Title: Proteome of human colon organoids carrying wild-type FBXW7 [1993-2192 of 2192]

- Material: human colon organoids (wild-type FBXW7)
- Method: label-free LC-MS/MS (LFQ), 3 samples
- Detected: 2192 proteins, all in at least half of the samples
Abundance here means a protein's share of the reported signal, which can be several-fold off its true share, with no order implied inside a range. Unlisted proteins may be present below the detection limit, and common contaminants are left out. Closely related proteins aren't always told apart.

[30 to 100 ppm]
gene	accession	protein_name
ABR	Q12979	Active breakpoint cluster region-related protein
ABRAXAS2	Q15018	BRISC complex subunit Abraxas 2
ADI1	Q9BV57	Acireductone dioxygenase
ALDH6A1	Q02252	Methylmalonate-semialdehyde/malonate-semialdehyde dehydrogenase [acylating], mitochondrial
ANK3	Q12955	Ankyrin-3
ASAP2	O43150	Arf-GAP with SH3 domain, ANK repeat and PH domain-containing protein 2
AVL9	Q8NBF6	Late secretory pathway protein AVL9 homolog
BCAS2	O75934	Pre-mRNA-splicing factor SPF27
BRD4	O60885	Bromodomain-containing protein 4
BROX	Q5VW32	BRO1 domain-containing protein BROX
C8orf82	Q6P1X6	UPF0598 protein C8orf82
CALD1	Q05682	Caldesmon
CAMSAP3	Q9P1Y5	Calmodulin-regulated spectrin-associated protein 3
CCDC43	Q96MW1	Coiled-coil domain-containing protein 43
CD2BP2	O95400	CD2 antigen cytoplasmic tail-binding protein 2
CLUH	I3L2B0	Clustered mitochondria protein homolog
COG1	Q8WTW3	Conserved oligomeric Golgi complex subunit 1
COMMD9	Q9P000	COMM domain-containing protein 9
COQ9	O75208	Ubiquinone biosynthesis protein COQ9, mitochondrial
CPSF2	Q9P2I0	Cleavage and polyadenylation specificity factor subunit 2
CRNKL1	Q9BZJ0	Crooked neck-like protein 1
CSNK2A2	P19784	Casein kinase II subunit alpha'
CUL5	Q93034	Cullin-5
CYP2S1	Q96SQ9	Cytochrome P450 2S1
CYP51A1	Q16850	Lanosterol 14-alpha demethylase
DCP1A	Q9NPI6	mRNA-decapping enzyme 1A
DCTD	P32321	Deoxycytidylate deaminase
DDAH2	O95865	Putative hydrolase DDAH2
DECR2	Q9NUI1	Peroxisomal 2,4-dienoyl-CoA reductase [(3E)-enoyl-CoA-producing]
DHRS1	Q96LJ7	Dehydrogenase/reductase SDR family member 1
DNAJA3	Q96EY1	DnaJ homolog subfamily A member 3, mitochondrial
DNAJA4	Q8WW22	DnaJ homolog subfamily A member 4
DTX3L	Q8TDB6	E3 ubiquitin-protein ligase DTX3L
EBNA1BP2	Q99848	Probable rRNA-processing protein EBP2
EEA1	Q15075	Early endosome antigen 1
EHHADH	Q08426	Peroxisomal bifunctional enzyme
EMC8	O43402	ER membrane protein complex subunit 8
EMD	P50402	Emerin
FBLIM1	Q8WUP2	Filamin-binding LIM protein 1
GET4	Q7L5D6	Golgi to ER traffic protein 4 homolog
GIPC1	O14908	PDZ domain-containing protein GIPC1
GLYR1	Q49A26	Cytokine-like nuclear factor N-PAC
H1-5	P16401	Histone H1.5
HDDC3	Q8N4P3	Guanosine-3',5'-bis(diphosphate) 3'-pyrophosphohydrolase MESH1
HGD	Q93099	Homogentisate 1,2-dioxygenase
HGS	O14964	Hepatocyte growth factor-regulated tyrosine kinase substrate
HMG20A	Q9NP66	High mobility group protein 20A
HMGCS2	P54868	Hydroxymethylglutaryl-CoA synthase, mitochondrial
IDH3G	P51553	Isocitrate dehydrogenase [NAD] subunit gamma, mitochondrial
ITGA2	P17301	Integrin alpha-2
ITPK1	Q13572	Inositol-tetrakisphosphate 1-kinase
KLC1	Q07866	Kinesin light chain 1
LIMS1	P48059	LIM and senescent cell antigen-like-containing domain protein 1
LMAN2	Q12907	Vesicular integral-membrane protein VIP36
LPCAT2	Q7L5N7	Lysophosphatidylcholine acyltransferase 2
MAP1S	Q66K74	Microtubule-associated protein 1S
MAP2K3	P46734	Dual specificity mitogen-activated protein kinase kinase 3
MSH6	P52701	DNA mismatch repair protein Msh6
MYLK	Q15746	Myosin light chain kinase, smooth muscle
NAT10	Q9H0A0	RNA cytidine acetyltransferase
NLN	Q9BYT8	Neurolysin, mitochondrial
NME3	Q13232	Nucleoside diphosphate kinase 3
NOP53	Q9NZM5	Ribosome biogenesis protein NOP53
NUB1	Q9Y5A7	NEDD8 ultimate buster 1
NUCB2	P80303	Nucleobindin-2
NUDT21	O43809	Cleavage and polyadenylation specificity factor subunit 5
NXF1	Q9UBU9	Nuclear RNA export factor 1
PARP14	Q460N5	Protein mono-ADP-ribosyltransferase PARP14
PCCA	P05165	Propionyl-CoA carboxylase alpha chain, mitochondrial
PMPCB	O75439	Mitochondrial-processing peptidase subunit beta
POLR2A	P24928	DNA-directed RNA polymerase II subunit RPB1
PPM1B	O75688	Protein phosphatase 1B
PPP1R10	Q96QC0	Serine/threonine-protein phosphatase 1 regulatory subunit 10
PRP4K	Q13523	Serine/threonine-protein kinase PRP4 homolog
PRRC2C	Q9Y520	Protein PRRC2C
PRXL2A	Q9BRX8	Peroxiredoxin-like 2A
PUM1/PUM2	Q14671	Pumilio homolog 1
PUS7	Q96PZ0	Pseudouridylate synthase 7 homolog
RALGAPA2	Q2PPJ7	Ral GTPase-activating protein subunit alpha-2
RPS23	P62266	Small ribosomal subunit protein uS12
SAP30BP	Q9UHR5	SAP30-binding protein
SEC61B	P60468	Protein transport protein Sec61 subunit beta
SEC61G	P60059	Protein transport protein Sec61 subunit gamma
SFXN3	Q9BWM7	Sideroflexin-3
SHPK	Q9UHJ6	Sedoheptulokinase
SKIC3	Q6PGP7	Superkiller complex protein 3
SLC25A24	Q6NUK1	Mitochondrial adenyl nucleotide antiporter SLC25A24
SLC2A1	P11166	Solute carrier family 2, facilitated glucose transporter member 1
SMARCC1	Q92922	SWI/SNF complex subunit SMARCC1
SORBS1	Q9BX66	Sorbin and SH3 domain-containing protein 1
SSR4	P51571	Translocon-associated protein subunit delta
STAT6	P42226	Signal transducer and activator of transcription 6
SULT2B1	O00204	Sulfotransferase 2B1
SYMPK	Q92797	Symplekin
THOC2	Q8NI27	THO complex subunit 2
TNPO2	O14787	Transportin-2
TOLLIP	Q9H0E2	Toll-interacting protein
TRMT112	Q9UI30	Multifunctional methyltransferase subunit TRM112-like protein
UBE3C	Q15386	Ubiquitin-protein ligase E3C
VPS13C	Q709C8	Intermembrane lipid transfer protein VPS13C
WDR36	Q8NI36	WD repeat-containing protein 36
YLPM1	P49750	YLP motif-containing protein 1

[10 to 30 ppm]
symbol	accession	protein_name
AAMP	Q13685	Angio-associated migratory cell protein
ABAT	P80404	4-aminobutyrate aminotransferase, mitochondrial
ABCC3	O15438	ATP-binding cassette sub-family C member 3
ACAD10	Q6JQN1	Acyl-CoA dehydrogenase family member 10
ACAP2	Q15057	Arf-GAP with coiled-coil, ANK repeat and PH domain-containing protein 2
AGO2/AGO3/AGO1/…	Q9UKV8	Protein argonaute-2
ANAPC1	Q9H1A4	Anaphase-promoting complex subunit 1
ARL8B/ARL8A	Q9NVJ2	ADP-ribosylation factor-like protein 8B
ARMT1	Q9H993	Damage-control phosphatase ARMT1
ASPSCR1	Q9BZE9	Tether containing UBX domain for GLUT4
ATAD3A	Q9NVI7	ATPase family AAA domain-containing protein 3A
BOP1	Q14137	Ribosome biogenesis protein BOP1
CC2D1A	Q6P1N0	Coiled-coil and C2 domain-containing protein 1A
CHGA	P10645	Chromogranin-A
CKAP4	Q07065	Cytoskeleton-associated protein 4
CNOT9	Q92600	CCR4-NOT transcription complex subunit 9
CPT1A	P50416	Carnitine O-palmitoyltransferase 1, liver isoform
DAP3	P51398	Small ribosomal subunit protein mS29
DDX47	Q9H0S4	Probable ATP-dependent RNA helicase DDX47
DERA	Q9Y315	Deoxyribose-phosphate aldolase
DRG2	P55039	Developmentally-regulated GTP-binding protein 2
ECPAS	Q5VYK3	Proteasome adapter and scaffold protein ECM29
EIF1B	O60739	Eukaryotic translation initiation factor 1b
EIF4G3	O43432	Eukaryotic translation initiation factor 4 gamma 3
ERGIC1	Q969X5	Endoplasmic reticulum-Golgi intermediate compartment protein 1
ESRP2	Q9H6T0	Epithelial splicing regulatory protein 2
EXOC3	O60645	Exocyst complex component 3
FKBP15	Q5T1M5	FK506-binding protein 15
FTO	Q9C0B1	Alpha-ketoglutarate-dependent dioxygenase FTO
GIPC2	Q8TF65	PDZ domain-containing protein GIPC2
GOLGA4	Q13439	Golgin subfamily A member 4
GRB7	Q14451	Growth factor receptor-bound protein 7
GTF3C3	Q9Y5Q9	General transcription factor 3C polypeptide 3
HEATR1	Q9H583	HEAT repeat-containing protein 1
ILK	Q13418	Scaffold protein ILK
IWS1	Q96ST2	Protein IWS1 homolog
KCTD12	Q96CX2	BTB/POZ domain-containing protein KCTD12
KPNA2	P52292	Importin subunit alpha-1
LZIC	Q8WZA0	Protein LZIC
MCCC1	Q96RQ3	Methylcrotonoyl-CoA carboxylase subunit alpha, mitochondrial
MOGS	Q13724	Mannosyl-oligosaccharide glucosidase
MTFR1L	Q9H019	Mitochondrial fission regulator 1-like
MYO1A	Q9UBC5	Unconventional myosin-Ia
NDUFA6	P56556	NADH dehydrogenase [ubiquinone] 1 alpha subcomplex subunit 6
NFKB2	Q00653	Nuclear factor NF-kappa-B p100 subunit
NIPBL	Q6KC79	Nipped-B-like protein
NOC2L	Q9Y3T9	Nucleolar complex protein 2 homolog
NOL11	Q9H8H0	Nucleolar protein 11
NOL6	Q9H6R4	Nucleolar protein 6
NUDT12	Q9BQG2	NAD-capped RNA hydrolase NUDT12
NUDT16	Q96DE0	U8 snoRNA-decapping enzyme
NXN	Q6DKJ4	Nucleoredoxin
ORC2	Q13416	Origin recognition complex subunit 2
ORC3	Q9UBD5	Origin recognition complex subunit 3
PAXX	Q9BUH6	Protein PAXX
PDCL3	Q9H2J4	Phosducin-like protein 3
PIN1	Q13526	Peptidyl-prolyl cis-trans isomerase NIMA-interacting 1
PLCD3	Q8N3E9	1-phosphatidylinositol 4,5-bisphosphate phosphodiesterase delta-3
POLD1	P28340	DNA polymerase delta catalytic subunit
PPP1R21	Q6ZMI0	Protein phosphatase 1 regulatory subunit 21
PPP6R3	Q5H9R7	Serine/threonine-protein phosphatase 6 regulatory subunit 3
PRKCD	Q05655	Protein kinase C delta type
PTGR2	Q8N8N7	Prostaglandin reductase 2
RAB11FIP1/RAB11FIP2	Q6WKZ4	Rab11 family-interacting protein 1
RALGAPB	Q86X10	Ral GTPase-activating protein subunit beta
RBPMS	Q93062	RNA-binding protein with multiple splicing
RELCH	Q9P260	RAB11-binding protein RELCH
RHPN2	Q8IUC4	Rhophilin-2
RNF213	Q63HN8	E3 ubiquitin-protein ligase RNF213
RPP40	O75818	Ribonuclease P protein subunit p40
RPRD2	Q5VT52	Regulation of nuclear pre-mRNA domain-containing protein 2
SCYL2	Q6P3W7	SCY1-like protein 2
SIPA1L1	O43166	Signal-induced proliferation-associated 1-like protein 1
SLC4A1AP	Q9BWU0	Kanadaptin
SMC4	Q9NTJ3	Structural maintenance of chromosomes protein 4
SMIM22	K7EJ46	Small integral membrane protein 22
SRP19	P09132	Signal recognition particle 19 kDa protein
SRXN1	Q9BYN0	Sulfiredoxin-1
STRN4	Q9NRL3	Striatin-4
TBCE	Q15813	Tubulin-specific chaperone E
THOC6	Q86W42	THO complex subunit 6
TRIM56	Q9BRZ2	E3 ubiquitin-protein ligase TRIM56
USH1C	Q9Y6N9	Harmonin
USP15	Q9Y4E8	Ubiquitin carboxyl-terminal hydrolase 15
USP47	Q96K76	Ubiquitin carboxyl-terminal hydrolase 47
VCPIP1	Q96JH7	Deubiquitinating protein VCPIP1
VPS37B	Q9H9H4	Vacuolar protein sorting-associated protein 37B
VPS45	Q9NRW7	Vacuolar protein sorting-associated protein 45
WDR5	P61964	WD repeat-containing protein 5

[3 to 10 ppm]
gene_name	accession	protein
COG5	Q9UP83	Conserved oligomeric Golgi complex subunit 5
GGA1	Q9UJY5	ADP-ribosylation factor-binding protein GGA1
MEMO1	Q9Y316	Protein MEMO1
POLR3A	O14802	DNA-directed RNA polymerase III subunit RPC1
SKIC2	Q15477	Superkiller complex protein 2
TBC1D9B	Q66K14	TBC1 domain family member 9B
TTI1	O43156	TELO2-interacting protein 1 homolog
WASHC4	Q2M389	WASH complex subunit 4

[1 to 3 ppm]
gene	accession	description
DHX29	Q7Z478	ATP-dependent RNA helicase DHX29